## pgm5 (phosphoglucomutase 5) in Danio rerio

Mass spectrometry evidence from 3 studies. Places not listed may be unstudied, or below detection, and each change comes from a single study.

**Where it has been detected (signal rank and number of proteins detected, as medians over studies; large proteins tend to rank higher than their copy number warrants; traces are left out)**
atrium | rank 1000 of 5300 (1 study)
heart atrium | rank 490 of 830 (1 study)
ventricle | rank 1300 of 5000 (1 study)
larval trunk | rank 1800 of 5700 (1 study)